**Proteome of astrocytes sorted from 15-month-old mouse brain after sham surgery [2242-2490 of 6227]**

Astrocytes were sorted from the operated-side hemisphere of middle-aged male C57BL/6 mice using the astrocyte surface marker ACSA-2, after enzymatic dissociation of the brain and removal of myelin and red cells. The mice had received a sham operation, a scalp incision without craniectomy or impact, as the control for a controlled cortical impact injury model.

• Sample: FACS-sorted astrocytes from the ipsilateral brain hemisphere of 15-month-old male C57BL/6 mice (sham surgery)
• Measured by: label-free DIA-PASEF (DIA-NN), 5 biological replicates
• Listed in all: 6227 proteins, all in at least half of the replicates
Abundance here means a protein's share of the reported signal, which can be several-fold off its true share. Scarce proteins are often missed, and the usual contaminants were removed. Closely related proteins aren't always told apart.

rank	gene	name	abundance (ppm)	seen in
2242	Bag3	BAG family molecular chaperone regulator 3	51	5/5
2243	Ap1m1	AP-1 complex subunit mu-1	51	5/5
2244	Csdc2	Cold shock domain-containing protein C2	51	5/5
2245	Dnajc10	DnaJ homolog subfamily C member 10	51	5/5
2246	Pgm3	Phosphoacetylglucosamine mutase	51	5/5
2247	Cdipt	CDP-diacylglycerol--inositol 3-phosphatidyltransferase	51	5/5
2248	Psme3	Proteasome activator complex subunit 3	51	5/5
2249	Tiprl	TIP41-like protein	51	5/5
2250	Sun1	SUN domain-containing protein 1	51	5/5
2251	Cers2	Ceramide synthase 2	51	5/5
2252	Celf2	CUGBP Elav-like family member 2	51	5/5
2253	Sumf2	Inactive C-alpha-formylglycine-generating enzyme 2	51	5/5
2254	Stom	Stomatin	51	5/5
2255	Cfap36	Cilia- and flagella-associated protein 36	51	5/5
2256	Mtfr1l	Mitochondrial fission regulator 1-like	50	5/5
2257	Kmt2a	Histone-lysine N-methyltransferase 2A	50	5/5
2258	Tle1	Transducin-like enhancer protein 1	50	5/5
2259	Selenof	Selenoprotein F	50	5/5
2260	Mgmt	Methylated-DNA--protein-cysteine methyltransferase	50	5/5
2261	Slc25a22	Mitochondrial glutamate carrier 1	50	5/5
2262	Timm23	Mitochondrial import inner membrane translocase subunit Tim23	50	5/5
2263	Rbm17	Splicing factor 45	50	5/5
2264	Ppp2r5a	Serine/threonine-protein phosphatase 2A 56 kDa regulatory subunit alpha isoform	50	5/5
2265	Edil3	EGF-like repeat and discoidin I-like domain-containing protein 3	50	5/5
2266	Oxnad1	Oxidoreductase NAD-binding domain-containing protein 1	50	5/5
2267	Synj2bp	Synaptojanin-2-binding protein	50	5/5
2268	Bdh2	Dehydrogenase/reductase SDR family member 6	50	5/5
2269	Mrpl28	Large ribosomal subunit protein bL28m	50	5/5
2270	Stxbp3	Syntaxin-binding protein 3	50	5/5
2271	Ddx6	Probable ATP-dependent RNA helicase DDX6	50	5/5
2272	Hhatl	Protein-cysteine N-palmitoyltransferase HHAT-like protein	50	5/5
2273	Vbp1	Prefoldin subunit 3	50	5/5
2274	Nfic	Nuclear factor 1 C-type	50	5/5
2275	Pcp4l1	Purkinje cell protein 4-like protein 1	50	5/5
2276	Sepsecs	O-phosphoseryl-tRNA(Sec) selenium transferase	50	5/5
2277	Ube2d1	Ubiquitin-conjugating enzyme E2 D1	50	5/5
2278	Sbds	Ribosome maturation protein SBDS	50	5/5
2279	Pcp4	Calmodulin regulator protein PCP4	50	5/5
2280	Ppp4c	Serine/threonine-protein phosphatase 4 catalytic subunit	50	5/5
2281	Scrn2	Secernin-2	50	5/5
2282	Nherf2	Na(+)/H(+) exchange regulatory cofactor NHE-RF2	50	5/5
2283	Lpcat3	Lysophospholipid acyltransferase 5	50	5/5
2284	Oxr1	Oxidation resistance protein 1	50	5/5
2285	Nacc1	Nucleus accumbens-associated protein 1	50	5/5
2286	Phf3	PHD finger protein 3	50	5/5
2287	Tnr	Tenascin-R	50	5/5
2288	Gfpt1	Glutamine--fructose-6-phosphate aminotransferase [isomerizing] 1	50	5/5
2289	Nqo2	Ribosyldihydronicotinamide dehydrogenase [quinone]	49	5/5
2290	Kndc1	Kinase non-catalytic C-lobe domain-containing protein 1	49	5/5
2291	Eif5	Eukaryotic translation initiation factor 5	49	5/5
2292	Pwwp4a	PWWP domain containing 4A	49	3/5
2293	Oga	Protein O-GlcNAcase	49	5/5
2294	Vps11	Vacuolar protein sorting-associated protein 11 homolog	49	5/5
2295	Arl6ip5	PRA1 family protein 3	49	5/5
2296	Cpsf7	Cleavage and polyadenylation specificity factor subunit 7	49	5/5
2297	Tmem43	Transmembrane protein 43	49	5/5
2298	Mia2	Melanoma inhibitory activity protein 2	49	5/5
2299	Ddx42	ATP-dependent RNA helicase DDX42	49	5/5
2300	Gga1	ADP-ribosylation factor-binding protein GGA1	49	5/5
2301	Rsf1	Remodeling and spacing factor 1	49	5/5
2302	Smchd1	Structural maintenance of chromosomes flexible hinge domain-containing protein 1	49	5/5
2303	Clns1a	Methylosome subunit pICln	49	5/5
2304	Prep	Prolyl endopeptidase	49	5/5
2305	Vps16	Vacuolar protein sorting-associated protein 16 homolog	49	5/5
2306	Nampt	Nicotinamide phosphoribosyltransferase	49	5/5
2307	Plcb3	1-phosphatidylinositol 4,5-bisphosphate phosphodiesterase beta-3	49	5/5
2308	Dnajb4	DnaJ homolog subfamily B member 4	49	5/5
2309	Ddx19a	ATP-dependent RNA helicase DDX19A	49	5/5
2310	Champ1	Chromosome alignment-maintaining phosphoprotein 1	49	5/5
2311	Csad	Cysteine sulfinic acid decarboxylase	49	5/5
2312	Chmp1b1	Charged multivesicular body protein 1B1	49	5/5
2313	Hba-a1	Alpha globin 1	49	5/5
2314	Pitpnb	Phosphatidylinositol transfer protein beta isoform	49	5/5
2315	Prp4k	Serine/threonine-protein kinase PRP4 homolog	49	5/5
2316	Acsf3	Malonate--CoA ligase ACSF3, mitochondrial	48	5/5
2317	Pdk1	[Pyruvate dehydrogenase (acetyl-transferring)] kinase isozyme 1, mitochondrial	48	5/5
2318	Ranbp3	Ran-binding protein 3	48	5/5
2319	Appl1	DCC-interacting protein 13-alpha	48	5/5
2320	Cpsf3	Cleavage and polyadenylation specificity factor subunit 3	48	5/5
2321	Mtcl3	Microtubule cross-linking factor 3	48	5/5
2322	Rab8a	Ras-related protein Rab-8A	48	5/5
2323	Nrxn1	Neurexin-1	48	5/5
2324	Nefh	Neurofilament heavy polypeptide	48	5/5
2325	Atg5	Autophagy protein 5	48	5/5
2326	Ppm1a	Protein phosphatase 1A	48	5/5
2327	Bckdk	Branched-chain alpha-ketoacid dehydrogenase kinase	48	5/5
2328	Mcrip1	Mapk-regulated corepressor-interacting protein 1	48	5/5
2329	Ldah	Lipid droplet-associated hydrolase	48	5/5
2330	Ca8	Carbonic anhydrase-related protein	48	5/5
2331	Gsto1	Glutathione S-transferase omega-1	48	5/5
2332	Prrc2c	Protein PRRC2C	48	5/5
2333	Psmd5	26S proteasome non-ATPase regulatory subunit 5	48	5/5
2334	Nedd4	E3 ubiquitin-protein ligase NEDD4	48	5/5
2335	Sympk	Symplekin	48	5/5
2336	Arxes1/Arxes2	Adipocyte-related X-chromosome expressed sequence 1	48	5/5
2337	Enpp5	Ectonucleotide pyrophosphatase/phosphodiesterase family member 5	48	5/5
2338	Asl	Argininosuccinate lyase	48	5/5
2339	Chtop	Chromatin target of PRMT1 protein	48	5/5
2340	Gbf1	Golgi-specific brefeldin A-resistance guanine nucleotide exchange factor 1	48	5/5
2341	Pcm1	Pericentriolar material 1 protein	48	5/5
2342	Xrcc5	X-ray repair cross-complementing protein 5	48	5/5
2343	Vamp1	Vesicle-associated membrane protein 1	48	5/5
2344	Aplp1	Amyloid beta precursor like protein 1	48	5/5
2345	Pithd1	PITH domain-containing protein 1	48	5/5
2346	Stim1	Stromal interaction molecule 1	48	5/5
2347	Hcn2	Potassium/sodium hyperpolarization-activated cyclic nucleotide-gated channel 2	48	5/5
2348	Cntnap1	Contactin-associated protein 1	48	5/5
2349	Cox4i2	Cytochrome c oxidase subunit 4 isoform 2, mitochondrial	48	5/5
2350	Tbcel	Tubulin-specific chaperone cofactor E-like protein	48	5/5
2351	Dnajc8	DnaJ homolog subfamily C member 8	48	5/5
2352	Tasor	Protein TASOR	48	5/5
2353	Prex1	Phosphatidylinositol 3,4,5-trisphosphate-dependent Rac exchanger 1 protein	48	5/5
2354	Pacsin2	Protein kinase C and casein kinase substrate in neurons protein 2	47	5/5
2355	Pgm2	Phosphopentomutase	47	5/5
2356	Tpd52l1	Tumor protein D53	47	4/5
2357	Galnt1	Polypeptide N-acetylgalactosaminyltransferase 1	47	5/5
2358	App	Amyloid-beta precursor protein	47	5/5
2359	U2surp	U2 snRNP-associated SURP motif-containing protein	47	5/5
2360	Limch1	LIM and calponin homology domains-containing protein 1	47	5/5
2361	Mrps22	Small ribosomal subunit protein mS22	47	5/5
2362	Flot2	Flotillin-2	47	5/5
2363	Ehd3	EH domain-containing protein 3	47	5/5
2364	Nop58	Nucleolar protein 58	47	5/5
2365	Chchd1	Small ribosomal subunit protein mS37	47	5/5
2366	Gcat	2-amino-3-ketobutyrate coenzyme A ligase, mitochondrial	47	5/5
2367	Rad21	Double-strand-break repair protein rad21 homolog	47	5/5
2368	Lrba	Lipopolysaccharide-responsive and beige-like anchor protein	47	5/5
2369	Cept1	Choline/ethanolaminephosphotransferase 1	47	5/5
2370	Emc10	ER membrane protein complex subunit 10	47	5/5
2371	Plxnb2	Plexin-B2	47	5/5
2372	Pdzd11	PDZ domain-containing protein 11	47	5/5
2373	Mocs3	Adenylyltransferase and sulfurtransferase MOCS3	47	5/5
2374	Cav1	Caveolin-1	47	5/5
2375	Atp2b4	Plasma membrane calcium-transporting ATPase 4	47	5/5
2376	Vcam1	Vascular cell adhesion protein 1	47	5/5
2377	Ylpm1	YLP motif-containing protein 1	47	5/5
2378	Poglut3	Protein O-glucosyltransferase 3	47	5/5
2379	Dpm3	Dolichol-phosphate mannosyltransferase subunit 3	47	5/5
2380	Thyn1	Thymocyte nuclear protein 1	47	5/5
2381	Gbe1	1,4-alpha-glucan-branching enzyme	47	5/5
2382	Pex19	Peroxisomal biogenesis factor 19	47	5/5
2383	Smarcb1	SWI/SNF-related matrix-associated actin-dependent regulator of chromatin subfamily B member 1	47	5/5
2384	Ift27	Intraflagellar transport protein 27 homolog	47	5/5
2385	Galc	Galactocerebrosidase	47	5/5
2386	Rabep1	Rab GTPase-binding effector protein 1	47	5/5
2387	Golga7	Golgin subfamily A member 7	47	5/5
2388	Kyat1	Kynurenine--oxoglutarate transaminase 1	47	5/5
2389	Agt	Angiotensinogen	47	5/5
2390	Csrp2	Cysteine and glycine-rich protein 2	47	5/5
2391	Wasf3	Actin-binding protein WASF3	47	5/5
2392	Tacc1	Transforming acidic coiled-coil-containing protein 1	47	5/5
2393	Vps26b	Vacuolar protein sorting-associated protein 26B	47	5/5
2394	Ppp6c	Serine/threonine-protein phosphatase 6 catalytic subunit	47	5/5
2395	Mzt1	Mitotic-spindle organizing protein 1	47	5/5
2396	Smndc1	Survival of motor neuron-related-splicing factor 30	47	5/5
2397	Txnrd2	Thioredoxin reductase 2, mitochondrial	47	5/5
2398	Actr10	Actin-related protein 10	46	5/5
2399	Cyp51a1	Lanosterol 14-alpha demethylase	46	5/5
2400	Eef1a2	Elongation factor 1-alpha 2	46	5/5
2401	Timm44	Mitochondrial import inner membrane translocase subunit TIM44	46	5/5
2402	Mtx3	Metaxin	46	5/5
2403	Ttn	Titin	46	5/5
2404	Strn4	Striatin-4	46	5/5
2405	Clcc1	Chloride channel CLIC-like protein 1	46	5/5
2406	Tbl1xr1	F-box-like/WD repeat-containing protein TBL1XR1	46	5/5
2407	Serpinb9	Leukocyte elastase inhibitor	46	5/5
2408	Emc3	ER membrane protein complex subunit 3	46	5/5
2409	Cd2bp2	CD2 antigen cytoplasmic tail-binding protein 2	46	5/5
2410	Golga5	Golgin subfamily A member 5	46	5/5
2411	Rprd1a	Regulation of nuclear pre-mRNA domain-containing protein 1A	46	5/5
2412	Hm13	Signal peptide peptidase	46	5/5
2413	Cpd	Carboxypeptidase D	46	5/5
2414	Zeb1	Zinc finger E-box-binding homeobox 1	46	5/5
2415	Rnf214	RING finger protein 214	46	5/5
2416	Xpnpep3	Xaa-Pro aminopeptidase 3	46	5/5
2417	Ppp1r12a	Protein phosphatase 1 regulatory subunit 12A	46	5/5
2418	Ampd3	AMP deaminase 3	46	5/5
2419	Cbln1	Cerebellin-1	46	5/5
2420	Mff	Mitochondrial fission factor	46	5/5
2421	Ubl5	Ubiquitin-like protein 5	46	5/5
2422	Bag6	Large proline-rich protein BAG6	46	5/5
2423	Mrpl58	Large ribosomal subunit protein mL62	46	5/5
2424	Galm	Galactose mutarotase	46	5/5
2425	Rbm12	RNA-binding protein 12	46	5/5
2426	Myo1d	Unconventional myosin-Id	46	5/5
2427	Sall2	Sal-like protein 2	46	5/5
2428	B3glct	Beta-1,3-glucosyltransferase	46	5/5
2429	Degs1	Sphingolipid delta(4)-desaturase DES1	46	5/5
2430	Tfrc	Transferrin receptor protein 1	46	5/5
2431	Rps11	Small ribosomal subunit protein uS17	46	5/5
2432	Wdr35	WD repeat-containing protein 35	46	5/5
2433	Ctnnd2	Catenin delta-2	46	5/5
2434	Calml4	Calmodulin-like protein 4	46	5/5
2435	Ube2k	Ubiquitin-conjugating enzyme E2 K	46	5/5
2436	Ncs1	Neuronal calcium sensor 1	46	5/5
2437	Mbd2	Methyl-CpG-binding domain protein 2	46	5/5
2438	Inpp5f	Phosphatidylinositide phosphatase SAC2	46	5/5
2439	Saraf	Store-operated calcium entry-associated regulatory factor	46	5/5
2440	Epn1	Epsin-1	46	5/5
2441	Plrg1	Pleiotropic regulator 1	45	5/5
2442	Capg	Macrophage-capping protein	45	5/5
2443	Isca1	Iron-sulfur cluster assembly 1 homolog, mitochondrial	45	5/5
2444	Nhlrc2	NHL repeat-containing protein 2	45	5/5
2445	Fgf2	Fibroblast growth factor 2	45	5/5
2446	Coro1a	Coronin-1A	45	5/5
2447	Irf3	Interferon regulatory factor 3	45	5/5
2448	Grcc10	Protein C10	45	5/5
2449	Lipa	Lysosomal acid lipase/cholesteryl ester hydrolase	45	5/5
2450	Arfrp1	ADP-ribosylation factor-related protein 1	45	5/5
2451	Mta1	Metastasis-associated protein MTA1	45	5/5
2452	Rhob	Rho-related GTP-binding protein RhoB	45	5/5
2453	Hs1bp3	HCLS1-binding protein 3	45	5/5
2454	Mars1	Methionine--tRNA ligase, cytoplasmic	45	5/5
2455	Pir	Pirin	45	5/5
2456	Smpdl3a	Cyclic GMP-AMP phosphodiesterase SMPDL3A	45	5/5
2457	Dhrs7b	Dehydrogenase/reductase SDR family member 7B	45	5/5
2458	Eif3h	Eukaryotic translation initiation factor 3 subunit H	45	5/5
2459	Dkc1	H/ACA ribonucleoprotein complex subunit DKC1	45	5/5
2460	Akap7	A-kinase anchor protein 7 isoform gamma	45	5/5
2461	Ist1	IST1 homolog	45	5/5
2462	Cldn10	Claudin-10	45	5/5
2463	Selenom	Selenoprotein M	45	5/5
2464	Cdv3	Protein CDV3	45	5/5
2465	Mical1	[F-actin]-monooxygenase MICAL1	45	5/5
2466	Sephs1	Selenide, water dikinase 1	45	5/5
2467	Gmpr2	GMP reductase 2	45	5/5
2468	Map1lc3b	Microtubule-associated protein 1 light chain 3 beta	45	5/5
2469	Stt3b	Dolichyl-diphosphooligosaccharide--protein glycosyltransferase subunit STT3B	45	5/5
2470	Rpl34	Large ribosomal subunit protein eL34	45	5/5
2471	Rabl3	Rab-like protein 3	45	5/5
2472	Tmed5	Transmembrane emp24 domain-containing protein 5	45	5/5
2473	Nagk	N-acetyl-D-glucosamine kinase	45	5/5
2474	Atp2b3	Calcium-transporting ATPase	45	5/5
2475	Gls	Glutaminase kidney isoform, mitochondrial	45	5/5
2476	Smarca2	SWI/SNF-related matrix-associated actin-dependent regulator of chromatin subfamily A member 2	45	5/5
2477	Qrich1	Transcriptional regulator QRICH1	45	5/5
2478	Xrn2	5'-3' exoribonuclease 2	44	5/5
2479	Mrpl14	Large ribosomal subunit protein uL14m	44	5/5
2480	Rufy3	Protein RUFY3	44	5/5
2481	Man1b1	Endoplasmic reticulum mannosyl-oligosaccharide 1,2-alpha-mannosidase	44	5/5
2482	Rps6ka5	Ribosomal protein S6 kinase alpha-5	44	5/5
2483	Mfap1a/Mfap1b	Microfibrillar-associated protein 1A	44	5/5
2484	Gjb6	Gap junction beta-6 protein	44	5/5
2485	Ces1d	Carboxylesterase 1D	44	5/5
2486	Mrpl46	Large ribosomal subunit protein mL46	44	5/5
2487	Pcnp	PEST proteolytic signal-containing nuclear protein	44	5/5
2488	Pik3r1	Phosphatidylinositol 3-kinase regulatory subunit alpha	44	5/5
2489	Hmgb3	High mobility group protein B3	44	5/5
2490	Rhot2	Mitochondrial Rho GTPase 2	44	5/5